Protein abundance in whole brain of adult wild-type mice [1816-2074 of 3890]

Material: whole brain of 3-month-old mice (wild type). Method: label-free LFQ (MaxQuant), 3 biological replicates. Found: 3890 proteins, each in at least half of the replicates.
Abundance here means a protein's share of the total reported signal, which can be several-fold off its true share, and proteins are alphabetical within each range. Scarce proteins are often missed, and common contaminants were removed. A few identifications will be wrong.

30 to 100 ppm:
4931406C07Rik
Abcd3
Abhd16a
Abracl
Acsl3
Adam11
Adcy5
Adgrl3
Adissp
Afdn
Aimp2
Aip
Ak5
Akr1e2
Alad
Ampd2
Anxa11
Ap3s1
Appl2
Arf4
Arfgef2
Arfip2
Arhgap26
Armc10
Arpc5
Arsb
Asns
Atp6ap1
Atp9a
Avl9
Bag5
Bcas3
Bcl2l13
Bola2
Bpgm
Braf
Brsk1
Btf3l4
Bub3
C3
Ca1
Cacng8
Camkk2
Carhsp1
Cbr4
Ccny
Cd81
Cdipt
Cdv3
Chd4
Chmp2a
Chp1
Clstn1
Cmpk2
Cnn3
Cnpy2
Coasy
Cope
Copg2
Cpeb2
Cpne1
Cryzl2
Cttnbp2
Cyld
Dazap1
Dcps
Dgkz
Diras1
Dlgap4
Dnajb4
Drg2
Dtna
Dynlt3
Eci2
Eef1e1
Eif4e
Elavl3
Elp1
Ergic1
Esyt1
Ewsr1
Exoc5
Exoc8
Faah
Faf2
Fahd1
Fbxo41
Fgg
Fn3krp
Fnta
Frrs1l
Gabbr2
Gamt
Gatd1
Gcdh
Glrx5
Gm15800
Gmppb
Gmpr
Gnai3
Gorasp2
Gpr37l1
Gprc5b
Grcc10
Grm5
Gsr
Gss
Gucy1a2
Gyg1
Hdac2
Hpx
Hsdl2
Hspa12b
Idi1
Iqsec2
Irgq
Iscu
Katnb1
Kcnma1
Kctd16
Kpna1
Lamp5
Lcmt1
Lin7c
Lman2
Lpgat1
Lrpap1
Lrrc8a
Lynx1
Lztfl1
Macrod1
Manf
Map6d1
Map7d2
Mapk8ip3
Mccc1
Mdp1
Mgst3
Micu3
Mink1
Mrrf
Msra
Mtap
Mtfr1l
Nfu1
Nisch
Nit2
Nol3
Nop56
Nploc4
Ociad1
Olfm1
Oplah
Osbpl8
Oscp1
Pak3
Pcbp3
Pdap1
Pdcd10
Pde4b
Pdk1
Pef1
Pfdn1
Pfdn2
Phactr1
Pitpnc1
Pitrm1
Plaa
Plcg1
Ppp1r2
Ppp1r21
Prkar1b
Prkcd
Prodh
Psme2
Ptbp1
Ptgds
Ptgr3
Ptpn23
Ptprn2
Rab11fip5
Rab6b
Rab8a
Rdh14
Rimbp2
Rnf214
Rpl19
Rps24
Rps26
Rps29
Rps6
Rragc/Rragd
Rras
Rras2
Rrbp1
Rsu1
Safb
Sarnp
Scai
Scamp3
Scoc
Sdcbp
Sdhc
Sdr39u1
Sec24c
Selenbp1/Selenbp2
Serpina1b
Sf3b2
Sgtb
Sh3gl3
Shroom2
Slc1a4
Slc1a6
Slc25a13
Slc25a51
Slirp
Smarcc2
Sms
Snrpd2
Snrpe
Snx6
Sord
Sort1
Spock2
Srpk2
Srsf5
Strn3
Stx16
Stxbp3
Tagln2
Tbc1d10b
Tf
Thnsl1
Tjp1
Tmem65
Tomm34
Tpr
Trappc3
Trim9
Trnt1
Tuba8
Txndc5
U2af1
Uba3
Ubap2l
Ube2i
Uchl5
Ufm1
Vac14
Vcpip1
Vps11
Vps16
Vps4a
Vps53
Vwa8
Wdr44
Wdr48
Wdr54
Wdr77